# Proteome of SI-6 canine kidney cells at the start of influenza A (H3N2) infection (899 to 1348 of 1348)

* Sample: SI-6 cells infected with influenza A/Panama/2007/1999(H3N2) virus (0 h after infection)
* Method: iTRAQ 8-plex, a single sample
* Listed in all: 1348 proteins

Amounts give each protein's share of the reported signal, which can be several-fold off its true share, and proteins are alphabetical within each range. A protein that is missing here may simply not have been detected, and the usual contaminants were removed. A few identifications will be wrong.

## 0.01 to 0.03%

| Gene name | Description |
| --- | --- |
| ABCF2 | Uncharacterized protein |
| ACADM | Medium-chain specific acyl-CoA dehydrogenase, mitochondrial |
| ACSL4 | Acyl-CoA synthetase long chain family member 4 |
| ACSS1 | Acetyl-coenzyme A synthetase |
| ADK | Adenosine kinase |
| ADPGK | ADP dependent glucokinase |
| ADSS2 | Adenylosuccinate synthetase isozyme 2 |
| AFG3L2 | AFG3 like matrix AAA peptidase subunit 2 |
| AGR2 | Anterior gradient 2, protein disulphide isomerase family member |
| ALDH18A1 | Delta-1-pyrroline-5-carboxylate synthase |
| ANKFY1 | Ankyrin repeat and FYVE domain containing 1 |
| ANLN | Anillin actin binding protein |
| ANXA6 | Annexin |
| AP1G1 | AP-1 complex subunit gamma |
| AP1M2 | AP-1 complex subunit mu-2 |
| ARFIP1 | ADP ribosylation factor interacting protein 1 |
| ARMC10 | Armadillo repeat containing 10 |
| ASNA1 |  |
| ATP6V0D1 | V-type proton ATPase subunit |
| BAX | Apoptosis regulator Bax |
| BCL2L2 | Poly(A) binding protein nuclear 1 |
| BSG | Basigin |
| BST2 | Bone marrow stromal antigen 2 type 2 |
| CAVIN3 | Caveolae associated protein 3 |
| CCDC6 | Coiled-coil domain containing 6 |
| CD2AP | CD2 associated protein |
| CDH17 | Cadherin 17 |
| CDK1 | Cyclin dependent kinase 1 |
| CEP43 | Centrosomal protein 43 |
| CHID1 | Chitinase domain containing 1 |
| CILK1 | Ciliosis associated kinase 1 |
| CISD2 | CDGSH iron sulfur domain 2 |
| CKAP5 | Cytoskeleton associated protein 5 |
| CMBL | Carboxymethylenebutenolidase homolog |
| CNN3 | Calponin |
| CNPY2 | Saposin B-type domain-containing protein |
| COMMD3 | COMM domain-containing protein 3 |
| COPB1 | Coatomer subunit beta |
| COPS3 | COP9 signalosome complex subunit 3 |
| Copz1 | Coatomer subunit zeta |
| CPD | Carboxypeptidase D |
| CPNE1 | RNA binding motif protein 12 |
| CPT1A | Carnitine O-palmitoyltransferase |
| CPT2 | Carnitine palmitoyltransferase 2 |
| CREPT | Regulation of nuclear pre-mRNA domain containing 1B |
| CRK | CRK proto-onco, adaptor protein |
| CSNK1A1 | Casein kinase 1 alpha 1 |
| CSNK2A1 | Protein kinase domain-containing protein |
| CSRP1 | Cysteine and glycine rich protein 1 |
| CTNNBL1 | Catenin beta like 1 |
| CTPS1 | CTP synthase |
| CTSB | Cathepsin B |
| CUL2 | Cullin 2 |
| CYFIP2 | Cytoplasmic FMR1-interacting protein |
| DAO | D-amino acid oxidase |
| DBT | Dihydrolipoamide acetyltransferase component of pyruvate dehydrogenase complex |
| DDX19A | RNA helicase |
| Ddx6 | RNA helicase |
| DIAPH2 | Diaphanous related formin 2 |
| DKFZp459C244 | Serine/threonine-protein phosphatase |
| DNAJC13 | DnaJ heat shock protein family (Hsp40) member C13 |
| DPM1 | Dolichol-phosphate mannosyltransferase subunit 1 |
| ECI1 | Enoyl-CoA delta isomerase 1 |
| ECPAS | Ecm29 proteasome adaptor and scaffold |
| EIF2AK2 | Eukaryotic translation initiation factor 2-alpha kinase 2 |
| Eif3e | Eukaryotic translation initiation factor 3 subunit E |
| EIF3G | Eukaryotic translation initiation factor 3 subunit G |
| EIF3H | Eukaryotic translation initiation factor 3 subunit H |
| EIF3J | Eukaryotic translation initiation factor 3 30 kDa subunit |
| EIF4A3 | RNA helicase |
| EMID1 | EWS RNA binding protein 1 |
| ENO3 | 2-phospho-D-glycerate hydro-lyase |
| EPS8 | Epidermal growth factor receptor pathway substrate 8 |
| EPS8L1 | EPS8 like 1 |
| ERAP1 | Aminopeptidase |
| ERGIC1 | Endoplasmic reticulum-golgi intermediate compartment 1 |
| erh | Enhancer of rudimentary homolog |
| ERLIN2 | ER lipid raft associated 2 |
| EXOC5 | Exocyst complex component 5 |
| F6Y5M8 | PrdX deacylase domain-containing protein 1 |
| FAM114A2 | Family with sequence similarity 114 member A2 |
| FEN1 | Flap endonuclease 1 |
| FTL | Ferritin light chain |
| GCAT | Glycine C-acetyltransferase |
| GFM1 | Elongation factor G, mitochondrial |
| GGH | Folate gamma-glutamyl hydrolase |
| GLG1 | Golgi apparatus protein 1 |
| GLO1 | Lactoylglutathione lyase |
| GOLM1 | Golgi membrane protein 1 |
| GSTK1 | Glutathione S-transferase kappa |
| GSTP1 | GST class-pi |
| GSTT4 | Glutathione transferase |
| H2AFX | Histone H2A |
| HAT1 | Histone acetyltransferase type B catalytic subunit |
| HIBADH | 3-hydroxyisobutyrate dehydrogenase |
| HMGB1 | High mobility group protein B1 |
| HMGCL | 3-hydroxy-3-methylglutarate-CoA lyase |
| HMOX2 | Heme oxygenase (biliverdin-producing) |
| HNRNPAB | Heteroous nuclear ribonucleoprotein A/B |
| HUWE1 | HECT-type E3 ubiquitin transferase |
| ILKAP | ILK associated serine/threonine phosphatase |
| IMPA1 | Inositol-1-monophosphatase |
| ISCU | Iron-sulfur cluster assembly enzyme |
| ITGAV | Integrin subunit alpha V |
| ITGB4 | Integrin beta |
| J9P5V4 | Calpactin I light chain |
| KIF5B | Kinesin-like protein |
| LACTB2 | Beta-lactamase-like protein 2 |
| LAMB3 | Laminin subunit beta 3 |
| LAMP2 | Lysosomal associated membrane protein 2 |
| LOC100026503 | Splicing factor 3B subunit 5 |
| LOC100855730 | Uncharacterized protein |
| LOC101348589 | Uncharacterized protein |
| LOC111140931 | Activated RNA polymerase II transcriptional coactivator p15 |
| LOC111151396 | Platelet-activating factor acetylhydrolase IB subunit alpha |
| LOC111152633 | Small nuclear ribonucleoprotein polypeptide A' |
| LOC111153155 | FACT complex subunit |
| LOC111154409 | Serine/threonine-protein phosphatase 2A 55 kDa regulatory subunit B |
| LOC111158601 | Splicing factor 45 |
| LOC111160003 | Phosphatidylinositol transfer protein beta |
| LOC482977 | Uncharacterized protein |
| LOC609365 | Uncharacterized protein |
| M6PR | Mannose-6-phosphate receptor, cation dependent |
| MAN2B1 | Alpha-mannosidase |
| Mapk14 | Mitogen-activated protein kinase 14 |
| MCM6 | DNA replication licensing factor MCM6 |
| MCM7 | DNA replication licensing factor MCM7 |
| ME2 | Malic enzyme |
| MSH2 | DNA mismatch repair protein |
| MYO1E | Myosin IE |
| NAMPT | Nicotinamide phosphoribosyltransferase |
| NCAPD2 | Condensin complex subunit 1 |
| NDUFA13 | NADH dehydrogenase [ubiquinone] 1 alpha subcomplex subunit 13 |
| NDUFB4 | Complex I-B15 |
| NDUFB5 | Complex I-SGDH |
| NDUFS1 | NADH-ubiquinone oxidoreductase 75 kDa subunit, mitochondrial |
| NDUFS6 | NADH:ubiquinone oxidoreductase subunit S6 |
| NRDC | Nardilysin convertase |
| NSDHL | NAD(P) dependent steroid dehydrogenase-like |
| NSF | Vesicle-fusing ATPase |
| NUFIP2 | Nuclear FMR1 interacting protein 2 |
| OGA | O-GlcNAcase |
| OSBP | Oxysterol-binding protein |
| OSTF1 | Osteoclast stimulating factor 1 |
| P4HA1 | Procollagen-proline 4-dioxygenase |
| PAPSS2 | 3'-phosphoadenosine-5'-phosphosulfate synthase |
| PDCD5 | Programmed cell death 5 |
| PDHX | Dihydrolipoamide acetyltransferase component of pyruvate dehydrogenase complex |
| PEA15 | 15 kDa phosphoprotein enriched in astrocytes |
| PFDN4 | Prefoldin subunit 4 |
| PFDN5 | Prefoldin subunit 5 |
| PHPT1 | 14 kDa phosphohistidine phosphatase |
| PHYHIPL | Phytanoyl-CoA 2-hydroxylase interacting protein like |
| PICALM | Phosphatidylinositol binding clathrin assembly protein |
| PITRM1 | Pitrilysin metalloproteinase 1 |
| PKP3 | Plakophilin 3 |
| PLIN2 | Perilipin |
| PLIN3 | Perilipin |
| PLS1 | Plastin 1 |
| PMM2 | Phosphomannomutase |
| PPAT | Amidophosphoribosyltransferase |
| PPP1CB | Serine/threonine-protein phosphatase |
| PPP1R12A | Protein phosphatase 1 regulatory subunit |
| PPP1R7 | Protein phosphatase 1 regulatory subunit 7 |
| PPP2R5E | Serine/threonine-protein phosphatase 2A 56 kDa regulatory subunit |
| PRPF4 | Pre-mRNA processing factor 4 |
| PRPF6 | PRP6 homolog |
| PRRC2C | Proline rich coiled-coil 2C |
| PSIP1 | PC4 and SFRS1 interacting protein 1 |
| PSMD14 | 26S proteasome regulatory subunit RPN11 |
| PSPC1 | Paraspeckle component 1 |
| PTPN11 | Tyrosine-protein phosphatase non-receptor type |
| PXN | Paxillin |
| Q69FG5 | Catechol O-methyltransferase |
| RAB5C | Ras-related protein Rab-5C |
| RAB6A | RAB6A, member RAS onco family |
| RALB | Small monomeric GTPase |
| RBKS | Ribokinase |
| RBM25 | RNA binding motif protein 25 |
| RBM47 | RNA-binding motif protein 47 |
| RCC1 | Regulator of chromosome condensation 1 |
| RDH11 | Retinol dehydrogenase 11 |
| RENBP | N-acylglucosamine 2-epimerase |
| RPN2 | Dolichyl-diphosphooligosaccharide--protein glycosyltransferase subunit 2 |
| RRP12 | Ribosomal RNA processing 12 homolog |
| RRP9 | Ribosomal RNA processing 9, U3 small nucleolar RNA binding protein |
| SAMD9L | Sterile alpha motif domain containing 9 like |
| SCFD1 | Sec1 family domain containing 1 |
| SEC11A | Signal peptidase complex catalytic subunit SEC11 |
| SEC14L2 | Uncharacterized protein |
| SEC31A | SEC31 homolog A, COPII coat complex component |
| SEC61A1 | Protein transport protein Sec61 subunit alpha isoform 1 |
| SELENBP1 | Selenium binding protein 1 |
| SEPTIN10 | Septin 10 |
| SERPINB8 | Serpin family B member 8 |
| SLC12A2 | Solute carrier family 12 member 2 |
| SLC25A10 | Uncharacterized protein |
| SLC25A11 | Solute carrier family 25 member 11 |
| SMARCA5 | SWI/SNF related, matrix associated, actin dependent regulator of chromatin, subfamily a, member 5 |
| SMU1 | SMU1 DNA replication regulator and spliceosomal factor |
| SNRNP70 | U1 small nuclear ribonucleoprotein 70 kDa |
| SNRPB2 | Small nuclear ribonucleoprotein polypeptide B2 |
| SNX1 | Sorting nexin-1 |
| SNX12 | PX domain-containing protein |
| SNX6 | Sorting nexin 6 |
| SORBS2 | Sorbin and SH3 domain containing 2 |
| SRM | Spermidine synthase |
| SRP68 | Signal recognition particle subunit SRP68 |
| SSR4 | Signal sequence receptor subunit delta |
| STAT1 | Signal transducer and activator of transcription |
| STAU1 | Staufen double-stranded RNA binding protein 1 |
| SYNE2 | Spectrin repeat containing nuclear envelope protein 2 |
| TAF15 | TATA-box binding protein associated factor 15 |
| TFAM | Transcription factor A, mitochondrial |
| TFRC | Transferrin receptor protein 1 |
| TGM2 | Transglutaminase 2 |
| THOP1 | Thimet oligopeptidase 1 |
| TMED5 | Transmembrane emp24 domain-containing protein 5 |
| TMEM132B | Acetoacetyl-CoA synthetase |
| TMEM43 | Transmembrane protein 43 |
| TNS1 | Tensin 1 |
| TOMM70 | Translocase of outer mitochondrial membrane 70 |
| TOR1AIP1 | Torsin 1A interacting protein 1 |
| TPM1 | Tropomyosin 1 |
| TPMT | Thiopurine S-methyltransferase |
| TRNT1 | tRNA nucleotidyl transferase 1 |
| TTC37 | Tetratricopeptide repeat domain 37 |
| TUBB6 | Tubulin beta chain |
| TXNL1 | Thioredoxin like 1 |
| TXNRD1 | Thioredoxin-disulfide reductase |
| UBA6 | Ubiquitin like modifier activating enzyme 6 |
| UGGT1 | UDP-glucose glycoprotein glucosyltransferase 1 |
| UMPS | OMPdecase |
| UNC45A | Unc-45 myosin chaperone A |
| USP14 | Ubiquitin carboxyl-terminal hydrolase |
| VPS26A | VPS26, retromer complex component A |
| WARS1 |  |
| XRCC5 | X-ray repair cross-complementing protein 5 |
| ZNF326 | Zinc finger protein 326 |

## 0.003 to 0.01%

| Gene | Protein | Organism |
| --- | --- | --- |
| 4F2hc | 4F2 cell-surface antigen heavy chain | Canis lupus |
| A0A5F4C551 | Uncharacterized protein | Canis lupus |
| A0A5F4C791 | T-complex protein 1 subunit beta | Canis lupus |
| A0A5F4D441 | L-lactate dehydrogenase | Canis lupus |
| ABHD12 | 2-arachidonoylglycerol hydrolase ABHD12 | Canis lupus |
| ABR | Active breakpoint cluster region-related protein | Canis lupus |
| ACAA1 | Acetyl-CoA acyltransferase 1 | Canis lupus |
| ACACA | Acetyl-CoA carboxylase 1 | Canis lupus |
| ADIPOQ | RNA helicase | Canis lupus |
| AKR1A1 | Alcohol dehydrogenase | Canis lupus |
| AKR7A2 | Aldo-keto reductase family 7 like (gene/pseudogene) | Canis lupus |
| ALDH9A1 | Aldehyde dehydrogenase 9 family member A1 | Canis lupus |
| ANK3 | Ankyrin 3 | Canis lupus |
| ANKRD17 | Ankyrin repeat domain 17 | Canis lupus |
| ANP32E | Acidic nuclear phosphoprotein 32 family member E | Canis lupus |
| AP2A1 | AP-2 complex subunit alpha | Canis lupus |
| APRT | Adenine phosphoribosyltransferase | Canis lupus |
| ARF6 | ADP ribosylation factor 6 | Canis lupus |
| ARFGAP2 | ADP ribosylation factor GTPase activating protein 2 | Canis lupus |
| ARFGEF1 | ADP ribosylation factor guanine nucleotide exchange factor 1 | Canis lupus |
| ATP5MG | Ubiquitination factor E4A | Canis lupus |
| AWAT1 | Immunoglobulin binding protein 1 | Canis lupus |
| BAG6 | BCL2-associated athanogene 6 | Canis lupus |
| C1QBP | Complement component 1 Q subcomponent-binding protein, mitochondrial | Canis lupus |
| CASP6 | Caspase 6 | Canis lupus |
| CASP8 | Caspase 8 | Canis lupus |
| CCN1 | Cellular communication network factor 1 | Canis lupus |
| CCT6B | Chaperonin containing TCP1 subunit 6B | Canis lupus |
| CDC5L | Cell division cycle 5 like | Canis lupus |
| CDK5 | Cyclin dependent kinase 5 | Canis lupus |
| CHORDC1 | Cysteine and histidine rich domain containing 1 | Canis lupus |
| CLINT1 | Clathrin interactor 1 | Canis lupus |
| CLIP1 | CAP-Gly domain containing linker protein 1 | Canis lupus |
| CLPX | Caseinolytic mitochondrial matrix peptidase chaperone subunit X | Canis lupus |
| COPG2 | COPI coat complex subunit gamma 2 | Canis lupus |
| COPS2 | COP9 signalosome complex subunit 2 | Canis lupus |
| CRIP2 | Cysteine rich protein 2 | Canis lupus |
| CROT | Carnitine O-octanoyltransferase | Canis lupus |
| DDX42 | RNA helicase | Canis lupus |
| DDX58 | RNA helicase | Canis lupus |
| DHRS7 | Dehydrogenase/reductase 7 | Canis lupus |
| DNAJC17 | DnaJ heat shock protein family (Hsp40) member C17 | Canis lupus |
| DNAJC7 | DnaJ heat shock protein family (Hsp40) member C7 | Canis lupus |
| DOCK1 | Dedicator of cytokinesis 1 | Canis lupus |
| Drg2 | Developmentally regulated GTP binding protein 2 | Canis lupus |
| DST | Dystonin | Canis lupus |
| DUS3L | tRNA-dihydrouridine(47) synthase | Canis lupus |
| DYNC1LI2 | Dynein light intermediate chain | Canis lupus |
| EIF2B2 | Eukaryotic translation initiation factor 2B subunit beta | Canis lupus |
| EIF3K | Eukaryotic translation initiation factor 3 subunit K | Canis lupus |
| ENDOD1 | Endonuclease domain containing 1 | Canis lupus |
| EXOC7 | Exocyst complex component 7 | Canis lupus |
| FAM120A | Family with sequence similarity 120A | Canis lupus |
| FIS1 | Mitochondrial fission 1 protein | Canis lupus |
| G3BP2 | G3BP stress granule assembly factor 2 | Canis lupus |
| GDI1 | Rab GDP dissociation inhibitor alpha | Canis lupus |
| GEMIN5 | Gem nuclear organelle associated protein 5 | Canis lupus |
| GFUS | GDP-4-keto-6-deoxy-D-mannose-3,5-epimerase-4-reductase | Canis lupus |
| GGA3 | Golgi associated, gamma adaptin ear containing, ARF binding protein 3 | Canis lupus |
| GNB1 | Guanine nucleotide-binding protein G(I)/G(S)/G(T) subunit beta-1 | Canis lupus |
| GOLGB1 | Golgin B1 | Canis lupus |
| GRPEL1 | GrpE protein homolog | Canis lupus |
| HBS1L | HBS1-like protein | Canis lupus |
| HIKESHI | Protein Hikeshi | Canis lupus |
| HNRNPA0 | Heteroous nuclear ribonucleoprotein A0 | Canis lupus |
| HNRNPH2 | Heteroous nuclear ribonucleoprotein H2 | Canis lupus |
| HSPA2 | Heat shock protein family A (Hsp70) member 2 | Canis lupus |
| HTRA1 | HtrA serine peptidase 1 | Canis lupus |
| IGF2BP2 | Insulin like growth factor 2 mRNA binding protein 2 | Canis lupus |
| Ilk | 59 kDa serine/threonine-protein kinase | Canis lupus |
| INPP1 | Inositol polyphosphate-1-phosphatase | Canis lupus |
| IPO4 | Importin 4 | Canis lupus |
| ITGA3 | Integrin subunit alpha 3 | Canis lupus |
| ITGB6 | Integrin beta | Canis lupus |
| J9P730 | Cell division control protein 42 homolog | Canis lupus |
| KIF2C | Kinesin-like protein | Canis lupus |
| LAMC2 | Laminin subunit gamma 2 | Canis lupus |
| LOC100683203 | Uncharacterized protein | Canis lupus |
| LOC101348008 | Splicing factor 3b subunit 6 | Canis lupus |
| LOC101353736 | Proteasome 26S subunit, ATPase 5 | Canis lupus |
| LOC101359509 | Structural maintenance of chromosomes protein | Canis lupus |
| LOC111143507 | CSD domain-containing protein | Canis lupus |
| LOC111148633 | Serine and arginine rich splicing factor 5 | Canis lupus |
| LOC111151323 | Proteasome activator subunit 3 | Canis lupus |
| LOC490617 | Uncharacterized protein | Canis lupus |
| LRBA | LPS responsive beige-like anchor protein | Canis lupus |
| LSS | Terpene cyclase/mutase family member | Canis lupus |
| LUC7L | LUC7 like | Canis lupus |
| LYN | Tyrosine-protein kinase | Canis lupus |
| MAT2B | Methionine adenosyltransferase 2 subunit beta | Canis lupus |
| MBNL1 | Muscleblind like splicing regulator 1 | Canis lupus |
| ME1 | Malic enzyme | Canis lupus |
| MOV10 | RNA helicase | Canis lupus |
| MTDH | Metadherin | Canis lupus |
| MTRR | 5-methyltetrahydrofolate-homocysteine methyltransferase reductase | Canis lupus |
| MVK | Mevalonate kinase | Canis lupus |
| MYG1 | MYG1 exonuclease | Canis lupus |
| NAT10 | RNA cytidine acetyltransferase | Canis lupus |
| NDUFA5 | Complex I subunit B13 | Canis lupus |
| NDUFC2 | Uncharacterized protein | Canis lupus |
| NDUFS3 | Complex I-30kD | Canis lupus |
| NDUFV2 | NADH dehydrogenase [ubiquinone] flavoprotein 2, mitochondrial | Canis lupus |
| NHLRC2 | NHL repeat containing 2 | Canis lupus |
| NLRX1 | NLR family member X1 | Canis lupus |
| NOP58 | NOP58 ribonucleoprotein | Canis lupus |
| NUP50 | Nucleoporin 50 | Canis lupus |
| NUP54 | Nucleoporin 54 | Canis lupus |
| OAS1 | 2'-5' oligoadenylate synthase | Canis lupus |
| OGT | O-GlcNAc transferase subunit p110 | Canis lupus |
| OPA1 | Dynamin-like 120 kDa protein, form S1 | Canis lupus |
| OTUB1 | Ubiquitinyl hydrolase 1 | Canis lupus |
| P4HA2 | Procollagen-proline 4-dioxygenase | Canis lupus |
| PA | Protein PA-X | Influenza A virus |
| PCYOX1 | Prenylcysteine oxidase 1 | Canis lupus |
| PGM3 | Phosphoacetylglucosamine mutase | Canis lupus |
| PHYH | Phytanoyl-CoA 2-hydroxylase | Canis lupus |
| POFUT1 | GDP-fucose protein O-fucosyltransferase 1 | Canis lupus |
| POLR2E | RNA polymerase II, I and III subunit E | Canis lupus |
| PREP | Prolyl endopeptidase | Canis lupus |
| PRMT5 | Protein arginine N-methyltransferase 5 | Canis lupus |
| PRPS1 | Phosphoribosyl pyrophosphate synthetase 1 | Canis lupus |
| PRPS2 | Ribose-phosphate diphosphokinase | Canis lupus |
| PSMD12 | Proteasome 26S subunit, non-ATPase 12 | Canis lupus |
| PSME2 | Proteasome activator subunit 2 | Canis lupus |
| PTGFRN | Prostaglandin F2 receptor inhibitor | Canis lupus |
| PTK7 | Protein tyrosine kinase 7 (inactive) | Canis lupus |
| QARS1 | Glutaminyl-tRNA synthetase | Canis lupus |
| RAB1B | RAB1B, member RAS onco family | Canis lupus |
| RAB3GAP1 | Rab3 GTPase-activating protein catalytic subunit | Canis lupus |
| RAB5A | Ras-related protein Rab-5A | Canis lupus |
| RAB8A | Ras-related protein Rab-8A | Canis lupus |
| RANGAP1 | Ran GTPase activating protein 1 | Canis lupus |
| RAP2B | RAP2B, member of RAS onco family | Canis lupus |
| RBBP4 | RB binding protein 4, chromatin remodeling factor | Canis lupus |
| RBM12 | RNA binding motif protein 12 | Canis lupus |
| RBM14 | RNA binding motif protein 14 | Canis lupus |
| RBM3 | RNA binding motif protein 3 | Canis lupus |
| RRM2 | Ribonucleotide reductase regulatory subunit M2 | Canis lupus |
| SEC24C | SEC24 homolog C, COPII coat complex component | Canis lupus |
| SERPINB5 | Serpin B5 | Canis lupus |
| SH3GLB2 | SH3 domain containing GRB2 like, endophilin B2 | Canis lupus |
| SMARCC2 | SWI/SNF related, matrix associated, actin dependent regulator of chromatin subfamily c member 2 | Canis lupus |
| SPTBN2 | Spectrin beta chain | Canis lupus |
| SPTLC1 | Serine palmitoyltransferase long chain base subunit 1 | Canis lupus |
| SRP72 | Signal recognition particle subunit SRP72 | Canis lupus |
| STK4 | Non-specific serine/threonine protein kinase | Canis lupus |
| STOML2 | Stomatin like 2 | Canis lupus |
| STRN | Striatin | Canis lupus |
| STT3A | Dolichyl-diphosphooligosaccharide--protein glycotransferase | Canis lupus |
| STUB1 | STIP1 homology and U-box containing protein 1 | Canis lupus |
| STXBP2 | Syntaxin-binding protein 2 | Canis lupus |
| TBCE | Tubulin-folding cofactor E | Canis lupus |
| THBS1 | Thrombospondin 1 | Canis lupus |
| TIMM44 | Mitochondrial import inner membrane translocase subunit TIM44 | Canis lupus |
| TNKS1BP1 | Tankyrase 1 binding protein 1 | Canis lupus |
| TNPO3 | Transportin 3 | Canis lupus |
| TRADD | Tumor necrosis factor receptor type 1-associated DEATH domain protein | Canis lupus |
| TRIM25 | Tripartite motif containing 25 | Canis lupus |
| TRIP12 | E3 ubiquitin-protein ligase TRIP12 | Canis lupus |
| UBQLN1 | Ubiquilin 1 | Canis lupus |
| UHRF1BP1L | UHRF1 binding protein 1 like | Canis lupus |
| UROS | Hydroxymethylbilane hydrolyase [cyclizing] | Canis lupus |
| USP15 | Deubiquitinating enzyme 15 | Canis lupus |
| USP4 | Ubiquitin carboxyl-terminal hydrolase | Canis lupus |
| VPS45 | Vacuolar protein sorting 45 homolog | Canis lupus |
| VPS53 | Vacuolar protein sorting-associated protein 53 homolog | Canis lupus |
| XPO7 | Exportin 7 | Canis lupus |

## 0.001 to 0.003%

| Symbol | Protein |
| --- | --- |
| A0A5F4D567 | Uncharacterized protein |
| ACOT7 | Acyl-CoA thioesterase 7 |
| ACSL3 | Acyl-CoA synthetase long chain family member 3 |
| ACY1 | N-acyl-L-amino-acid amidohydrolase |
| AKAP9 | A-kinase anchoring protein 9 |
| ANO6 | Anoctamin |
| ARL1 | ADP ribosylation factor like GTPase 1 |
| ATP1A4 | Sodium/potassium-transporting ATPase subunit alpha |
| C7H1orf116 | Chromosome 7 C1orf116 homolog |
| CSNK2A2 | Casein kinase 2 alpha 2 |
| DDX39B | RNA helicase |
| DNCL1 | Dynein light chain |
| EIF3M | Eukaryotic translation initiation factor 3 subunit M |
| EIF4B | Eukaryotic translation initiation factor 4B |
| EIF4G3 | Eukaryotic translation initiation factor 4 gamma 3 |
| EVPL | Envoplakin |
| GAPDHS | Glyceraldehyde-3-phosphate dehydrogenase |
| GNL3 | Guanine nucleotide-binding protein-like 3 |
| HINT2 | Histidine triad nucleotide binding protein 2 |
| J9PA89 | GTP_EFTU_D3 domain-containing protein |
| KIAA1217 |  |
| LOC111147947 | TIA1 cytotoxic granule associated RNA binding protein |
| LOC490877 | GBD/FH3 domain-containing protein |
| MED12 | Mediator complex subunit 12 |
| MRPS27 | Mitochondrial ribosomal protein S27 |
| MYH10 | Myosin heavy chain 10 |
| NUP133 | Nucleoporin 133 |
| OARD1 | O-acyl-ADP-ribose deacylase 1 |
| PCBP3 | Poly(rC) binding protein 3 |
| PDXK | Pyridoxal kinase |
| PLA2G4A | Phospholipase A2 |
| PNO1 | RNA-binding protein PNO1 |
| PRPSAP2 | Phosphoribosyl pyrophosphate synthetase associated protein 2 |
| RBBP6 | RB binding protein 6, ubiquitin ligase |
| RNGTT | mRNA-capping enzyme |
| RPA1 | Replication protein A subunit |
| SLC35B2 | Solute carrier family 35 member B2 |
| SNAP29 | Synaptosome associated protein 29 |
| TAGLN3 | Transgelin |
| TARDBP | TAR DNA-binding protein 43 |
| TOP2B | DNA topoisomerase 2 |
| UBQLN4 | Ubiquilin 4 |
| XRN2 | 5'-3' exoribonuclease |

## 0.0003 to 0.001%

| Symbol | Protein name |
| --- | --- |
| TUBGCP2 | Gamma-tubulin complex component |